Homo sapiens ANXA4 (Annexin A4) (entries 1 to 265 of 1325)

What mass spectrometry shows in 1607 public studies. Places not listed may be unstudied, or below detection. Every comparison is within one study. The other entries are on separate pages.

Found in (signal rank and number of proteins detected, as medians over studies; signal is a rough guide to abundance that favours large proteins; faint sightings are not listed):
  RMG-1 cells | #2 of 2500 (1 study)
  exocrine pancreas parenchyma | #12 of 2500 (1 study)
  exocrine pancreas | #23 of 5800 (2 studies, 17 to 29)
  jejunal enteroids | #26 of 6700 (1 study)
  pancreatic tumor epithelium | #19 of 3200 (1 study)
  Calu-3 cells | #31 of 7400 (2 studies, 19 to 43)
  NUGC cells | #20 of 2200 (1 study)
  ovarian carcinoma | #28 of 4400 (1 study)
  pancreas | #26 of 3600 (6 studies, 11 to 150)
  Calu-3 cells (Homo sapiens with Severe acute respiratory syndrome coronavirus 2) | #38 of 7400 (4 studies, 15 to 70)
  pancreatic ductal adenocarcinoma xenograft (Homo sapiens with Mus musculus) | #24 of 2800 (1 study)
  enteroids | #39 of 6300 (1 study)
  UMRC-2 cells | #27 of 2400 (1 study)
  intestinal epithelial cell monolayers | #44 of 5500 (1 study)
  jejunal mucosa | #49 of 6400 (1 study)
  AsPC-1 cells | #39 of 4000 (3 studies, 31 to 69)
  HPAF-II cells | #33 of 2700 (3 studies, 32 to 150)
  A549-hACE2 cells | #55 of 6700 (1 study)
  intestinal organoid monolayers (Homo sapiens with microbial community) | #55 of 6300 (1 study)
  jejunal enterocytes | #55 of 6200 (1 study)
  A549-hACE2 cells (Homo sapiens with Severe acute respiratory syndrome coronavirus 2) | #64 of 6700 (1 study)
  gastric tumor tissue | #31 of 1500 (1 study)
  endometrial organoids | #27 of 1100 (1 study)
  IGROV1 cells | #63 of 5200 (1 study)
  patient-derived tumoroids | #76 of 6600 (1 study)
  RCC4 cells | #84 of 6300 (1 study)
  pancreatic tumor | #76 of 5100 (4 studies, 51 to 110)
  bile | #48 of 2000 (2 studies, 35 to 61)
  pancreatic islets | #73 of 4700 (3 studies, 4 to 110)
  small airway | #56 of 2600 (1 study)
  skin-derived mast cells | #71 of 4100 (1 study)
  cartilage chondrocytes | #64 of 3100 (1 study)
  organotypic epidermis | #95 of 6700 (1 study)
  ileal surface epithelium | #38 of 1100 (1 study)
  ileum | #70 of 3500 (1 study)
  OE19 cells | #68 of 3200 (1 study)
  pancreatic duct-like organoids | #86 of 5200 (2 studies, 26 to 150)
  craniopharyngioma | #72 of 3600 (1 study)
  placenta barrier model | #110 of 7000 (1 study)
  maternal-fetal contact region | #45 of 1200 (1 study)
  colorectal adenoma | #94 of 5200 (2 studies, 70 to 120)
  small intestine epithelium | #39 of 890 (1 study)
  decidua | #58 of 1900 (1 study)
  kidney tubular epithelial cells | #130 of 9200 (1 study)
  nasal epithelium ALI culture (Homo sapiens with Severe acute respiratory syndrome coronavirus 2) | #92 of 4300 (1 study)
  CFPAC-1 cells | #66 of 2200 (2 studies, 35 to 98)
  nasal epithelium ALI culture | #94 of 4300 (1 study)
  A549 cells (Homo sapiens with Influenza A virus) | #120 of 7100 (4 studies, 43 to 170)
  A549 cells (Homo sapiens with Influenza B virus) | #110 of 5300 (1 study)
  adipose tissue mast cells | #81 of 3000 (1 study)
  SKOV3-IP1 cells | #120 of 6300 (1 study)
  epithelium overlying fibroblastic foci | #77 of 2500 (1 study)
  bile duct | #81 of 2800 (2 studies, 25 to 140)
  honeycomb cyst airway | #92 of 3500 (1 study)
  kidney tubules | #110 of 5000 (1 study)
  cultured adipocytes | #120 of 6000 (1 study)
  3D bone model | #91 of 3300 (1 study)
  choroid plexus organoids | #130 of 6300 (1 study)
  lung airway cells | #62 of 1500 (1 study)
  SK-OV-3 cells | #96 of 3400 (6 studies, 24 to 560)
  A549 cells | #130 of 6200 (33 studies, middle half 99 to 170)
  outer annulus fibrosus | #64 of 1500 (1 study)
  proximal tubular epithelial cells | #130 of 6400 (1 study)
  pancreatic cancer cell lines | #100 of 3500 (1 study)
  A549 cells (Homo sapiens with Simian adenovirus Y25 with Severe acute respiratory syndrome coronavirus 2) | #140 of 6400 (1 study)
  HepAD38 cells | #110 of 4400 (1 study)
  NUGC-4 cells | #84 of 2300 (1 study)
  SUIT-2 cells | #84 of 2300 (2 studies, 73 to 95)
  liver metastasis | #150 of 7000 (1 study)
  A-498 cells | #130 of 5300 (2 studies, 69 to 190)
  occipital artery | #120 of 4200 (1 study)
  mitral valve | #100 of 3000 (1 study)
  metastatic pancreatic ductal adenocarcinoma tumor | #160 of 7000 (1 study)
  infrarenal aorta | #91 of 2300 (1 study)
  3D intestinal model | #62 of 1100 (1 study)
  LS180 cells | #200 of 11000 (1 study)
  A549 cells (Homo sapiens with Severe acute respiratory syndrome coronavirus 2) | #120 of 4100 (4 studies, 110 to 140)
  tubulointerstitium | #70 of 1300 (1 study)
  HCA2 fibroblasts | #88 of 2000 (1 study)
  Caco-2 cells (Homo sapiens with Severe acute respiratory syndrome coronavirus 2) | #140 of 4900 (3 studies, 44 to 250)
  terminal ileum | #78 of 1500 (1 study)
  osteoblasts | #170 of 7100 (1 study)
  liver microtissues | #74 of 1300 (1 study)
  THP-1 cells (Homo sapiens with Semliki Forest virus) | #140 of 4900 (1 study)
  air-liquid interface bronchial epithelial cultures (Homo sapiens with Rhinovirus C) | #91 of 1900 (1 study)
  skin mast cells | #110 of 2900 (1 study)
  NCI-H292 cells | #95 of 2000 (1 study)
  uterine fluid | #100 of 2400 (1 study)
  duodenum | #78 of 1300 (2 studies, 66 to 90)
  HT-29 cells | #180 of 7100 (6 studies, 73 to 900)
  macrophages | #130 of 3600 (2 studies, 100 to 160)
  amnion | #100 of 2100 (1 study)
  articular chondrocytes | #190 of 7200 (1 study)
  C3A cells | #140 of 3400 (1 study)
  pancreatic stroma | #100 of 2000 (1 study)
  3D intestinal model (Homo sapiens with Entamoeba histolytica) | #81 of 1200 (1 study)
  SUIT-2.028 cells | #97 of 1700 (1 study)
  hepatocyte-like cells | #140 of 3300 (1 study)
  THP-1 cells (Homo sapiens with Mycobacterium marinum) | #130 of 3100 (1 study)
  liver spheroids | #150 of 3700 (2 studies)
  gastric cancer cell lines | #210 of 7500 (1 study)
  HCCLM3 cells | #190 of 5800 (1 study)
  SW1463 cells | #230 of 8600 (1 study)
  iPSC-derived cardioids | #170 of 4600 (1 study)
  ovarian clear cell carcinoma cells | #200 of 6100 (1 study)
  skull bone marrow | #170 of 4300 (1 study)
  thoracic aorta | #210 of 6800 (1 study)
  peripheral blood AML blasts | #190 of 5500 (1 study)
  vertebra | #200 of 5700 (1 study)
  skin organoid epidermis | #220 of 7100 (1 study)
  renal proximal tubular epithelial cells (Homo sapiens with BK polyomavirus) | #230 of 7500 (1 study)
  pelvis | #200 of 5400 (1 study)
  JHOC-5 cells | #230 of 6900 (2 studies, 120 to 330)
  podocytes | #140 of 2700 (2 studies, 130 to 150)
  renal proximal tubular epithelial cells | #240 of 7500 (1 study)
  Capan-2 cells | #140 of 2400 (3 studies, 41 to 260)
  inner annulus fibrosus | #87 of 970 (1 study)
  lung alveoli | #120 of 1700 (1 study)
  cartilage | #71 of 620 (1 study)
  colorectal tumor | #180 of 4000 (5 studies, 100 to 350)
  liver | #200 of 4700 (21 studies, middle half 140 to 290)
  uterosacral ligament | #86 of 870 (1 study)
  chorionic villi | #98 of 1100 (2 studies, 50 to 150)
  microglia | #250 of 7200 (1 study)
  RPTEC/TERT1 cells | #170 of 3300 (2 studies, 130 to 220)
  ABC-1 cells | #170 of 3300 (1 study)
  cortex-derived Silk-Ovarioids | #73 of 580 (1 study)
  tumor-associated macrophages | #210 of 4700 (2 studies, 75 to 340)
  iPSC-derived macrophages | #210 of 4500 (4 studies, 160 to 540)
  head and neck squamous cell carcinoma tumor | #290 of 9200 (1 study)
  valve interstitial cells | #270 of 7600 (1 study)
  white blood cells | #140 of 2100 (2 studies, 91 to 200)
  Caki-2 cells | #140 of 2100 (2 studies, 47 to 240)
  A549-ACE2 cells | #240 of 5700 (3 studies, 53 to 890)
  trigeminal ganglion | #150 of 2300 (1 study)
  colon goblet cells | #260 of 6800 (1 study)
  peripheral blood leukemia cells | #240 of 5600 (3 studies, 200 to 280)
  vertebra bone marrow | #240 of 5400 (1 study)
  bone marrow mesenchymal stem cells | #200 of 4000 (3 studies, 180 to 400)
  temporal artery | #210 of 4200 (1 study)
  Tig120 fibroblasts | #190 of 3500 (1 study)
  ascending colon | #150 of 2300 (1 study)
  THP-1 cells | #220 of 4400 (18 studies, middle half 140 to 420)
  blood neutrophils | #190 of 3500 (10 studies, middle half 160 to 210)
  endometrium | #210 of 4000 (1 study)
  A549-ACE2 cells (Homo sapiens with Severe acute respiratory syndrome-related coronavirus) | #250 of 5700 (1 study)
  skin dermal-epidermal junction | #100 of 920 (1 study)
  neutrophils | #180 of 2900 (5 studies, 120 to 230)
  KURAMOCHI cells | #240 of 5100 (1 study)
  ovarian tumor | #290 of 7300 (3 studies, 140 to 310)
  cardiac fibroblasts | #190 of 3200 (2 studies, 73 to 310)
  kidney | #180 of 2700 (10 studies, middle half 170 to 230)
  alveoli | #130 of 1400 (1 study)
  ocular surface | #140 of 1600 (1 study)
  A549-ACE2 cells (Homo sapiens with Severe acute respiratory syndrome coronavirus 2) | #260 of 5700 (3 studies, 46 to 820)
  lymph node | #150 of 2000 (1 study)
  colorectal cancer organoids | #240 of 4600 (4 studies, 41 to 380)
  colon mucosa | #220 of 3700 (4 studies, 160 to 270)
  meningioma | #120 of 1100 (3 studies, 60 to 160)
  OKF6/TERT1 cells | #230 of 4100 (1 study)
  PSN1 cells | #340 of 8900 (1 study)
  colon | #220 of 3500 (10 studies, middle half 190 to 310)
  kidney tubulointerstitium | #300 of 6800 (1 study)
  lung | #200 of 3100 (11 studies, middle half 160 to 220)
  NP/inner annulus fibrosus | #120 of 990 (1 study)
  pelvis bone marrow | #280 of 5500 (1 study)
  carotid atherosclerotic plaque | #210 of 3000 (2 studies, 130 to 290)
  carotid artery | #130 of 1200 (2 studies, 110 to 150)
  tumor | #300 of 6200 (1 study)
  thyroid | #170 of 1900 (3 studies, 120 to 420)
  pancreatic neuroendocrine neoplasm | #320 of 7000 (1 study)
  lung adenocarcinoma cells | #290 of 5600 (3 studies, 230 to 820)
  KM12L4a cells | #290 of 5600 (1 study)
  nucleus pulposus | #110 of 830 (1 study)
  sonicate fluid | #200 of 2700 (1 study)
  foreskin fibroblasts | #210 of 3000 (3 studies, 91 to 550)
  fibroblasts (Homo sapiens with human cytomegalovirus) | #320 of 6600 (1 study)
  rectal cancer | #250 of 4000 (1 study)
  786-O cells | #160 of 1600 (3 studies, 54 to 460)
  lung tumor | #270 of 4700 (5 studies, 200 to 310)
  bone marrow stromal cells | #210 of 2800 (2 studies, 140 to 290)
  WI-38 cells | #200 of 2500 (1 study)
  medulla-derived Silk-Ovarioids | #98 of 580 (1 study)
  NALM-6 cells | #370 of 8100 (1 study)
  femoral artery | #250 of 3600 (1 study)
  SW48 cells | #240 of 3400 (1 study)
  BT-20 cells | #320 of 6000 (2 studies, 290 to 340)
  LS1034 cells | #360 of 7900 (1 study)
  epidermis of skin equivalent | #250 of 3700 (1 study)
  HPNE cells | #290 of 4900 (1 study)
  pancreatic tumor stroma | #180 of 1900 (1 study)
  hepatocytes | #250 of 3500 (7 studies, 190 to 440)
  colon organoids | #240 of 3300 (3 studies, 230 to 620)
  Huh7 cells (Homo sapiens with SARS coronavirus) | #330 of 6500 (1 study)
  muscle-tendon tissue | #230 of 3000 (1 study)
  bronchial epithelial cells (Homo sapiens with Severe acute respiratory syndrome-related coronavirus) | #310 of 5400 (1 study)
  astrocytes (Homo sapiens with Human immunodeficiency virus 1 with Severe acute respiratory syndrome coronavirus 2) | #320 of 5600 (1 study)
  distal colon | #170 of 1600 (1 study)
  CA1 region of hippocampus | #310 of 5300 (1 study)
  intestine | #210 of 2400 (2 studies, 120 to 290)
  MKN cells | #200 of 2200 (1 study)
  A549 cells (Homo sapiens with Human adenovirus C serotype 5) | #320 of 5600 (1 study)
  HepG2 cells | #330 of 5800 (21 studies, middle half 230 to 540)
  fibroblastic foci | #200 of 2000 (2 studies, 170 to 220)
  proximal colon | #170 of 1600 (1 study)
  pleura | #330 of 5500 (1 study)
  aortic valve | #270 of 3800 (1 study)
  primary hepatocytes | #310 of 4900 (3 studies, 150 to 750)
  bronchial epithelial cells (Homo sapiens with Severe acute respiratory syndrome coronavirus 2) | #330 of 5400 (1 study)
  kidney organoids | #280 of 3800 (2 studies, 110 to 440)
  astrocytes (Homo sapiens with Severe acute respiratory syndrome coronavirus 2) | #330 of 5600 (1 study)
  ARPE-19 cells | #360 of 6600 (2 studies, 280 to 450)
  colon submucosa/wall | #250 of 3000 (1 study)
  limbal epithelial stem cells | #290 of 4100 (1 study)
  Caco-2 cells | #280 of 3600 (6 studies, 20 to 2100)
  annulus fibrosus | #46 of 100 (1 study)
  Huh7 cells (Homo sapiens with Severe acute respiratory syndrome coronavirus 2) | #350 of 5900 (2 studies, 150 to 560)
  PANC-1 and stellate cell co-culture | #220 of 2200 (1 study)
  luminal progenitor cells | #350 of 5800 (1 study)
  gingival fibroblasts (Homo sapiens with Human alphaherpesvirus 1) | #330 of 5200 (1 study)
  circulating osteoprogenitor cells | #250 of 2900 (1 study)
  kidney stone | #93 of 400 (1 study)
  palmar fascia | #59 of 160 (1 study)
  metastatic tumor | #210 of 2100 (1 study)
  coronary artery smooth muscle cells | #280 of 3600 (2 studies, 270 to 300)
  articular cartilage | #120 of 630 (3 studies, 66 to 420)
  H292 cells | #190 of 1700 (1 study)
  giant cell tumor of bone cells | #400 of 7000 (1 study)
  mobilized peripheral blood CD34+ cells | #440 of 8300 (1 study)
  monocyte-derived macrophages | #300 of 3900 (10 studies, middle half 180 to 360)
  intrahepatic cholangiocarcinoma cell lines | #260 of 2700 (1 study)
  placenta | #200 of 1600 (3 studies, 110 to 330)
  alveolar type 2 epithelial cells | #250 of 2600 (1 study)
  placental villi | #280 of 3200 (1 study)
  breast tumor | #290 of 3200 (9 studies, middle half 240 to 290)
  tumor interstitial fluid | #240 of 2200 (1 study)
  hepatic stellate cells | #410 of 6400 (1 study)
  NCM460 cells | #190 of 1300 (1 study)
  iPSC-derived microglia | #350 of 4800 (4 studies, 180 to 700)
  SGBS preadipocytes | #260 of 2600 (1 study)
  placental villi (Homo sapiens with Zika virus) | #290 of 3200 (1 study)
  brown adipocytes | #280 of 3100 (1 study)
  Huh7 cells | #410 of 6500 (14 studies, middle half 280 to 600)
  low-density neutrophils | #290 of 3200 (1 study)
  hepatocyte spheroids | #290 of 3200 (3 studies, 270 to 330)
  ovary | #310 of 3600 (2 studies, 220 to 400)
  transplanted colon organoids | #350 of 4700 (1 study)
  HFFF2 cells | #420 of 6700 (1 study)
  leukemic stem/progenitor cells | #460 of 7800 (1 study)
  brain microvascular endothelial cells | #370 of 4900 (5 studies, 340 to 790)
  Huh7 cells (Homo sapiens with MERS coronavirus) | #440 of 6900 (1 study)
  appendix | #240 of 2000 (1 study)
  bronchial epithelial cells | #330 of 3700 (3 studies, 150 to 490)
  DU145 cells | #420 of 6200 (2 studies, 410 to 440)
  endothelial colony forming cells | #490 of 8300 (1 study)
  bronchoalveolar lavage fluid | #230 of 1800 (5 studies, 68 to 440)
  U-87 MG cells | #390 of 5200 (4 studies, 110 to 1100)
  low-grade serous ovarian carcinoma cell lines | #400 of 5500 (1 study)
  esophagus | #290 of 2800 (6 studies, 120 to 480)
  melanoma | #470 of 7300 (3 studies, 400 to 2900)
  dermal fibroblasts | #400 of 5300 (10 studies, middle half 300 to 490)
  epidermal keratinocytes | #300 of 2900 (3 studies, 160 to 1700)
  synovial membrane | #460 of 7000 (1 study)
  feces | #140 of 610 (1 study)
  pericytes | #450 of 6500 (1 study)